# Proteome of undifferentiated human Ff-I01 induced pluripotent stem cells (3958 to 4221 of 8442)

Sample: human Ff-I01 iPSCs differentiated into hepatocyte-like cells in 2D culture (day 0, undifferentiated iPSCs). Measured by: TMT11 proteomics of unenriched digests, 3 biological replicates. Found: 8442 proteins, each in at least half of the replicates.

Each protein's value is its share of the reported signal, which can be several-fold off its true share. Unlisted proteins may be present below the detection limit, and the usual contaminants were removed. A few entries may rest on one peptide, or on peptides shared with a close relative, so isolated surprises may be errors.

| Rank | Symbol | Protein name | Share (ppm) |
| --- | --- | --- | --- |
| 3958 | MRPL14 | Large ribosomal subunit protein uL14m | 23 |
| 3959 | BLTP3B | Bridge-like lipid transfer protein family member 3B | 23 |
| 3960 | UQCR10 | Cytochrome b-c1 complex subunit 9 | 23 |
| 3961 | SIPA1L1 | Signal-induced proliferation-associated 1-like protein 1 | 23 |
| 3962 | A1CF | APOBEC1 complementation factor | 23 |
| 3963 | ZNF106 | Zinc finger protein 106 | 23 |
| 3964 | SMG8 | Nonsense-mediated mRNA decay factor SMG8 | 23 |
| 3965 | FUT8 | Alpha-(1,6)-fucosyltransferase | 22 |
| 3966 | PHC1 | Polyhomeotic-like protein 1 | 22 |
| 3967 | MAP2K3 | Dual specificity mitogen-activated protein kinase kinase 3 | 22 |
| 3968 | TIMM10B | Mitochondrial import inner membrane translocase subunit Tim10 B | 22 |
| 3969 | ANK2 | Ankyrin-2 | 22 |
| 3970 | UBAC2 | Ubiquitin-associated domain-containing protein 2 | 22 |
| 3971 | GNAI1 | Guanine nucleotide-binding protein G(i) subunit alpha-1 | 22 |
| 3972 | FBN2 | Fibrillin-2 | 22 |
| 3973 | CCDC88C | Protein Daple | 22 |
| 3974 | SARS2 | Serine--tRNA ligase, mitochondrial | 22 |
| 3975 | MTARC1 | Mitochondrial amidoxime-reducing component 1 | 22 |
| 3976 | ACTR1B | Beta-centractin | 22 |
| 3977 | TRAPPC2L | Trafficking protein particle complex subunit 2-like protein | 22 |
| 3978 | BUB1B | Mitotic checkpoint serine/threonine-protein kinase BUB1 beta | 22 |
| 3979 | SGF29 | SAGA-associated factor 29 | 22 |
| 3980 | BAG4 | BAG family molecular chaperone regulator 4 | 22 |
| 3981 | VPS52 | Vacuolar protein sorting-associated protein 52 homolog | 22 |
| 3982 | POLR2K | DNA-directed RNA polymerases I, II, and III subunit RPABC4 | 22 |
| 3983 | PRKAB1 | 5'-AMP-activated protein kinase subunit beta-1 | 22 |
| 3984 | ARSB | Arylsulfatase B | 22 |
| 3985 | CD47 | Leukocyte surface antigen CD47 | 22 |
| 3986 | NSRP1 | Nuclear speckle splicing regulatory protein 1 | 22 |
| 3987 | NOTCH3 | Neurogenic locus notch homolog protein 3 | 22 |
| 3988 | ZFAND5 | AN1-type zinc finger protein 5 | 22 |
| 3989 | PARS2 | Probable proline--tRNA ligase, mitochondrial | 22 |
| 3990 | COL4A2 | Collagen alpha-2(IV) chain | 22 |
| 3991 | IGSF1 | Immunoglobulin superfamily member 1 | 22 |
| 3992 | POP7 | Ribonuclease P protein subunit p20 | 22 |
| 3993 | SNIP1 | Smad nuclear-interacting protein 1 | 22 |
| 3994 | RB1CC1 | RB1-inducible coiled-coil protein 1 | 22 |
| 3995 | KDM5B | Lysine-specific demethylase 5B | 22 |
| 3996 | TTC5 | Tetratricopeptide repeat protein 5 | 22 |
| 3997 | ZNF521 | Zinc finger protein 521 | 22 |
| 3998 | GRB10 | Growth factor receptor-bound protein 10 | 22 |
| 3999 | PPP1R2 | Protein phosphatase inhibitor 2 | 22 |
| 4000 | BCL9 | B-cell CLL/lymphoma 9 protein | 22 |
| 4001 | FAM169A | Soluble lamin-associated protein of 75 kDa | 22 |
| 4002 | PTPRK | Protein-tyrosine-phosphatase | 22 |
| 4003 | CRLF3 | Cytokine receptor-like factor 3 | 22 |
| 4004 | MKLN1 | Muskelin | 22 |
| 4005 | DSC2 | Desmocollin-2 | 22 |
| 4006 | OPLAH | 5-oxoprolinase | 22 |
| 4007 | MARK3 | MAP/microtubule affinity-regulating kinase 3 | 22 |
| 4008 | GSTZ1 | Maleylacetoacetate isomerase | 22 |
| 4009 | ASCC2 | Activating signal cointegrator 1 complex subunit 2 | 22 |
| 4010 | KANK1 | KN motif and ankyrin repeat domain-containing protein 1 | 22 |
| 4011 | ARMH3 | Armadillo-like helical domain-containing protein 3 | 22 |
| 4012 | TTN | Titin | 22 |
| 4013 | HSD17B11 | Estradiol 17-beta-dehydrogenase 11 | 22 |
| 4014 | MRFAP1 | MORF4 family-associated protein 1 | 22 |
| 4015 | ITGB6 | Integrin beta | 22 |
| 4016 | CBLL1 | E3 ubiquitin-protein ligase Hakai | 22 |
| 4017 | RNASET2 | Ribonuclease T2 | 22 |
| 4018 | Mgu | Uroporphyrinogen-III synthase | 22 |
| 4019 | TDRKH | Tudor and KH domain-containing protein | 22 |
| 4020 | MTTP | Microsomal triglyceride transfer protein large subunit | 22 |
| 4021 | DENND10 | DENN domain-containing protein 10 | 22 |
| 4022 | GMEB1 | Glucocorticoid modulatory element-binding protein 1 | 22 |
| 4023 | ZNF280C | Zinc finger protein 280C | 22 |
| 4024 | OTUD6B | Deubiquitinase OTUD6B | 22 |
| 4025 | DAGLB | Sn1-specific diacylglycerol lipase beta | 22 |
| 4026 | DIP2B | Disco-interacting protein 2 homolog B | 22 |
| 4027 | HSF1 | Heat shock factor protein 1 | 22 |
| 4028 | H1-0 | Histone H1.0 | 22 |
| 4029 | PMF1 | Polyamine-modulated factor 1 | 22 |
| 4030 | PLOD2 | Procollagen-lysine,2-oxoglutarate 5-dioxygenase 2 | 22 |
| 4031 | EPS8L2 | Epidermal growth factor receptor kinase substrate 8-like protein 2 | 22 |
| 4032 | ATP6V1F | V-type proton ATPase subunit F | 22 |
| 4033 | ALDH1A1 | Aldehyde dehydrogenase 1A1 | 22 |
| 4034 | MAN1B1 | Endoplasmic reticulum mannosyl-oligosaccharide 1,2-alpha-mannosidase | 22 |
| 4035 | SRFBP1 | Serum response factor-binding protein 1 | 22 |
| 4036 | OTUD4 | OTU domain-containing protein 4 | 22 |
| 4037 | PTPRA | Receptor-type tyrosine-protein phosphatase | 22 |
| 4038 | PLEKHG3 | Pleckstrin homology domain-containing family G member 3 | 22 |
| 4039 | SSR1 | Translocon-associated protein subunit alpha | 21 |
| 4040 | GRK2 | Beta-adrenergic receptor kinase 1 | 21 |
| 4041 | NECAP2 | Adaptin ear-binding coat-associated protein 2 | 21 |
| 4042 | MCUR1 | Mitochondrial calcium uniporter regulator 1 | 21 |
| 4043 | BRMS1L | Breast cancer metastasis-suppressor 1-like protein | 21 |
| 4044 | MIS18A | Protein Mis18-alpha | 21 |
| 4045 | KHDC4 | KH homology domain-containing protein 4 | 21 |
| 4046 | TRMT61B | tRNA (adenine(58)-N(1))-methyltransferase, mitochondrial | 21 |
| 4047 | AMOT | Angiomotin | 21 |
| 4048 | WDR46 | WD repeat-containing protein 46 | 21 |
| 4049 | DHCR7 | 7-dehydrocholesterol reductase | 21 |
| 4050 | REEP1 | Receptor expression-enhancing protein | 21 |
| 4051 | PASK | PAS domain-containing serine/threonine-protein kinase | 21 |
| 4052 | MAIP1 | m-AAA protease-interacting protein 1, mitochondrial | 21 |
| 4053 | LANCL2 | LanC-like protein 2 | 21 |
| 4054 | CENPC | Centromere protein C | 21 |
| 4055 | WWC2 | Protein WWC2 | 21 |
| 4056 | ATAD2 | ATPase family AAA domain-containing protein 2 | 21 |
| 4057 | SUMF1 | Formylglycine-generating enzyme | 21 |
| 4058 | NDUFB7 | NADH dehydrogenase [ubiquinone] 1 beta subcomplex subunit 7 | 21 |
| 4059 | RNASEH2B | Ribonuclease H2 subunit B | 21 |
| 4060 | AVEN | Cell death regulator Aven | 21 |
| 4061 | HDHD3 | Haloacid dehalogenase-like hydrolase domain-containing protein 3 | 21 |
| 4062 | IDH3G | Isocitrate dehydrogenase [NAD] subunit gamma, mitochondrial | 21 |
| 4063 | PLA2G15 | Lysosomal phospholipase A and acyltransferase | 21 |
| 4064 | MECR | Enoyl-[acyl-carrier-protein] reductase, mitochondrial | 21 |
| 4065 | NF1 | Neurofibromin | 21 |
| 4066 | MRPL51 | Large ribosomal subunit protein mL51 | 21 |
| 4067 | TAF9 | Transcription initiation factor TFIID subunit 9 | 21 |
| 4068 | AVL9 | Late secretory pathway protein AVL9 homolog | 21 |
| 4069 | KEAP1 | Kelch-like ECH-associated protein 1 | 21 |
| 4070 | LLPH | Protein LLP homolog | 21 |
| 4071 | TLK2 | Serine/threonine-protein kinase tousled-like 2 | 21 |
| 4072 | PLEKHO2 | Pleckstrin homology domain-containing family O member 2 | 21 |
| 4073 | RSRC1 | Serine/Arginine-related protein 53 | 21 |
| 4074 | CDCA2 | Cell division cycle-associated protein 2 | 21 |
| 4075 | MSTO1 | Protein misato homolog 1 | 21 |
| 4076 | MAGT1 | Dolichyl-diphosphooligosaccharide--protein glycosyltransferase subunit MAGT1 | 21 |
| 4077 | DNAJB4 | DnaJ homolog subfamily B member 4 | 21 |
| 4078 | PDXP | Chronophin | 21 |
| 4079 | CCDC90B | Coiled-coil domain-containing protein 90B, mitochondrial | 21 |
| 4080 | GTF2H1 | General transcription factor IIH subunit 1 | 21 |
| 4081 | DSN1 | Kinetochore-associated protein DSN1 homolog | 21 |
| 4082 | EMSY | BRCA2-interacting transcriptional repressor EMSY | 21 |
| 4083 | PTPRS | Protein-tyrosine-phosphatase | 21 |
| 4084 | SREBF2 | Sterol regulatory element-binding protein 2 | 21 |
| 4085 | WRAP53 | Telomerase Cajal body protein 1 | 21 |
| 4086 | ABRAXAS2 | BRISC complex subunit Abraxas 2 | 21 |
| 4087 | HINT3 | Adenosine 5'-monophosphoramidase HINT3 | 21 |
| 4088 | UBXN4 | UBX domain-containing protein 4 | 21 |
| 4089 | GHITM | Growth hormone-inducible transmembrane protein | 21 |
| 4090 | NDUFB1 | NADH dehydrogenase [ubiquinone] 1 beta subcomplex subunit 1 | 21 |
| 4091 | ROR2 | Tyrosine-protein kinase transmembrane receptor ROR2 | 21 |
| 4092 | COASY | Bifunctional coenzyme A synthase | 21 |
| 4093 | MRI1 | Methylthioribose-1-phosphate isomerase | 21 |
| 4094 | KIF3B | Kinesin-like protein KIF3B | 21 |
| 4095 | ARV1 | Protein ARV1 | 21 |
| 4096 | EIF1AY | Eukaryotic translation initiation factor 1A, Y-chromosomal | 21 |
| 4097 | ISG20L2 | Interferon-stimulated 20 kDa exonuclease-like 2 | 21 |
| 4098 | ATP6V0A2 | V-type proton ATPase 116 kDa subunit a 2 | 21 |
| 4099 | LTN1 | E3 ubiquitin-protein ligase listerin | 21 |
| 4100 | MEA1 | Male-enhanced antigen 1 | 21 |
| 4101 | INCENP | Inner centromere protein | 21 |
| 4102 | UBE2T | Ubiquitin-conjugating enzyme E2 T | 21 |
| 4103 | NDUFA7 | NADH dehydrogenase [ubiquinone] 1 alpha subcomplex subunit 7 | 21 |
| 4104 | CNN1 | Calponin-1 | 21 |
| 4105 | SNX17 | Sorting nexin-17 | 21 |
| 4106 | CD46 | Membrane cofactor protein | 21 |
| 4107 | RYBP | RING1 and YY1-binding protein | 20 |
| 4108 | MDK | Midkine | 20 |
| 4109 | ARHGAP12 | Rho GTPase-activating protein 12 | 20 |
| 4110 | COL6A2 | Collagen alpha-2(VI) chain | 20 |
| 4111 | UPF3B | Regulator of nonsense transcripts 3B | 20 |
| 4112 | ANAPC4 | Anaphase-promoting complex subunit 4 | 20 |
| 4113 | LSM5 | U6 snRNA-associated Sm-like protein LSm5 | 20 |
| 4114 | LYRM7 | Complex III assembly factor LYRM7 | 20 |
| 4115 | PYCR3 | Pyrroline-5-carboxylate reductase 3 | 20 |
| 4116 | FOXK1 | Forkhead box protein K1 | 20 |
| 4117 | NECAP1 | Adaptin ear-binding coat-associated protein 1 | 20 |
| 4118 | COMMD5 | COMM domain-containing protein 5 | 20 |
| 4119 | CBWD2 | COBW domain-containing protein 1 | 20 |
| 4120 | MAPKAPK5 | MAP kinase-activated protein kinase 5 | 20 |
| 4121 | HAX1 | HCLS1-associated protein X-1 | 20 |
| 4122 | MRPS18B | Small ribosomal subunit protein mS40 | 20 |
| 4123 | PCBD2 | Pterin-4-alpha-carbinolamine dehydratase 2 | 20 |
| 4124 | CASC3 | Protein CASC3 | 20 |
| 4125 | NBEA | Neurobeachin | 20 |
| 4126 | MECP2 | Methyl-CpG-binding protein 2 | 20 |
| 4127 | RGPD8 | RANBP2-like and GRIP domain-containing protein 8 | 20 |
| 4128 | ELMO2 | Engulfment and cell motility protein 2 | 20 |
| 4129 | ALDH5A1 | Succinate-semialdehyde dehydrogenase, mitochondrial | 20 |
| 4130 | OCLN | Occludin | 20 |
| 4131 | ELOF1 | Transcription elongation factor 1 homolog | 20 |
| 4132 | SNX33 | Sorting nexin-33 | 20 |
| 4133 | MACROD1 | ADP-ribose glycohydrolase MACROD1 | 20 |
| 4134 | CUBN | Cubilin | 20 |
| 4135 | STOM | Stomatin | 20 |
| 4136 | DPCD | Protein DPCD | 20 |
| 4137 | GNE | Bifunctional UDP-N-acetylglucosamine 2-epimerase/N-acetylmannosamine kinase | 20 |
| 4138 | MGAT1 | Alpha-1,3-mannosyl-glycoprotein 2-beta-N-acetylglucosaminyltransferase | 20 |
| 4139 | RPTOR | Regulatory-associated protein of mTOR | 20 |
| 4140 | TOPBP1 | DNA topoisomerase 2-binding protein 1 | 20 |
| 4141 | WDR45B | WD repeat domain phosphoinositide-interacting protein 3 | 20 |
| 4142 | KATNA1 | Katanin p60 ATPase-containing subunit A1 | 20 |
| 4143 | BDH1 | D-beta-hydroxybutyrate dehydrogenase, mitochondrial | 20 |
| 4144 | ST6GAL1 | Beta-galactoside alpha-2,6-sialyltransferase 1 | 20 |
| 4145 | OTULIN | Ubiquitin thioesterase otulin | 20 |
| 4146 | HMGA1 | High mobility group protein HMG-I/HMG-Y | 20 |
| 4147 | F8A1 | 40-kDa huntingtin-associated protein | 20 |
| 4148 | NHEJ1 | Non-homologous end-joining factor 1 | 20 |
| 4149 | L3MBTL3 | Lethal(3)malignant brain tumor-like protein 3 | 20 |
| 4150 | RETSAT | All-trans-retinol 13,14-reductase | 20 |
| 4151 | TDRD3 | Tudor domain-containing protein 3 | 20 |
| 4152 | TMEM209 | Transmembrane protein 209 | 20 |
| 4153 | FHIP2A | FHF complex subunit HOOK interacting protein 2A | 20 |
| 4154 | CSNK1G3 | Casein kinase I isoform gamma-3 | 20 |
| 4155 | MORF4L2 | Mortality factor 4-like protein 2 | 20 |
| 4156 | TAX1BP3 | Tax1-binding protein 3 | 20 |
| 4157 | RWDD4 | RWD domain-containing protein 4 | 20 |
| 4158 | GALT | Galactose-1-phosphate uridylyltransferase | 20 |
| 4159 | ATPAF2 | ATP synthase mitochondrial F1 complex assembly factor 2 | 20 |
| 4160 | RBSN | Rabenosyn-5 | 20 |
| 4161 | LRIF1 | Ligand-dependent nuclear receptor-interacting factor 1 | 20 |
| 4162 | AP1G2 | AP-1 complex subunit gamma-like 2 | 20 |
| 4163 | PRXL2B | Prostamide/prostaglandin F synthase | 20 |
| 4164 | ABT1 | Activator of basal transcription 1 | 20 |
| 4165 | RPF1 | Ribosome production factor 1 | 20 |
| 4166 | FTL | Ferritin light chain | 20 |
| 4167 | PATJ | InaD-like protein | 20 |
| 4168 | EXTL3 | Exostosin-like 3 | 20 |
| 4169 | SKA1 | SKA complex subunit 1 | 20 |
| 4170 | POLE | DNA polymerase | 20 |
| 4171 | SLC27A3 | Long-chain fatty acid transport protein 3 | 20 |
| 4172 | NFKB2 | Nuclear factor NF-kappa-B p100 subunit | 20 |
| 4173 | XIAP | E3 ubiquitin-protein ligase XIAP | 20 |
| 4174 | AMDHD2 | N-acetylglucosamine-6-phosphate deacetylase | 20 |
| 4175 | ALAD | Delta-aminolevulinic acid dehydratase | 20 |
| 4176 | EPHA1 | Ephrin type-A receptor 1 | 20 |
| 4177 | DUS3L | tRNA-dihydrouridine(47) synthase [NAD(P)(+)]-like | 20 |
| 4178 | NSD1 | Histone-lysine N-methyltransferase, H3 lysine-36 specific | 20 |
| 4179 | TMEM205 | Transmembrane protein 205 | 19 |
| 4180 | GOLGA1 | Golgin subfamily A member 1 | 19 |
| 4181 | SLX9 | Ribosome biogenesis protein SLX9 homolog | 19 |
| 4182 | C2orf72 | Uncharacterized protein C2orf72 | 19 |
| 4183 | RAB3C | Ras-related protein Rab-3C | 19 |
| 4184 | NAALAD2 | N-acetylated-alpha-linked acidic dipeptidase 2 | 19 |
| 4185 | C5orf22 | UPF0489 protein C5orf22 | 19 |
| 4186 | VAV2 | Guanine nucleotide exchange factor VAV2 | 19 |
| 4187 | TIMMDC1 | Complex I assembly factor TIMMDC1, mitochondrial | 19 |
| 4188 | EIF2B4 | Translation initiation factor eIF2B subunit delta | 19 |
| 4189 | PDZD8 | PDZ domain-containing protein 8 | 19 |
| 4190 | NID1 | Nidogen-1 | 19 |
| 4191 | ADAM9 | Disintegrin and metalloproteinase domain-containing protein 9 | 19 |
| 4192 | NDE1 | Nuclear distribution protein nudE homolog 1 | 19 |
| 4193 | ISCA1 | Iron-sulfur cluster assembly 1 homolog, mitochondrial | 19 |
| 4194 | NOTCH2 | Neurogenic locus notch homolog protein 2 | 19 |
| 4195 | MAX | Protein max | 19 |
| 4196 | INPP5F | Phosphatidylinositide phosphatase SAC2 | 19 |
| 4197 | METTL9 | Methyltransferase-like protein 9 | 19 |
| 4198 | DAB2IP | Disabled homolog 2-interacting protein | 19 |
| 4199 | NECTIN1 | Nectin-1 | 19 |
| 4200 | SYNE1 | Nesprin-1 | 19 |
| 4201 | KCTD10 | BTB/POZ domain-containing adapter for CUL3-mediated RhoA degradation protein 3 | 19 |
| 4202 | GTPBP3 | 5-taurinomethyluridine-[tRNA] synthase subunit GTPB3, mitochondrial | 19 |
| 4203 | PPP2CB | Serine/threonine-protein phosphatase 2A catalytic subunit beta isoform | 19 |
| 4204 | UPP1 | Uridine phosphorylase 1 | 19 |
| 4205 | RBKS | Ribokinase | 19 |
| 4206 | UBE2E1 | Ubiquitin-conjugating enzyme E2 E1 | 19 |
| 4207 | CDK5 | Cyclin-dependent kinase 5 | 19 |
| 4208 | NCAM1 | Neural cell adhesion molecule 1 | 19 |
| 4209 | GOLPH3L | Golgi phosphoprotein 3-like | 19 |
| 4210 | GRPEL2 | GrpE protein homolog 2, mitochondrial | 19 |
| 4211 | ECT2 | Protein ECT2 | 19 |
| 4212 | TUT1 | Speckle targeted PIP5K1A-regulated poly(A) polymerase | 19 |
| 4213 | RABEPK | Rab9 effector protein with kelch motifs | 19 |
| 4214 | CKAP2 | Cytoskeleton-associated protein 2 | 19 |
| 4215 | CDC42EP4 | Cdc42 effector protein 4 | 19 |
| 4216 | MB21D2 | Nucleotidyltransferase MB21D2 | 19 |
| 4217 | RAB3A | Ras-related protein Rab-3A | 19 |
| 4218 | INSR | Insulin receptor | 19 |
| 4219 | ARL6IP4 | ADP-ribosylation factor-like protein 6-interacting protein 4 | 19 |
| 4220 | DKFZp566H1924 | Neuroplastin | 19 |
| 4221 | DECR2 | Peroxisomal 2,4-dienoyl-CoA reductase | 19 |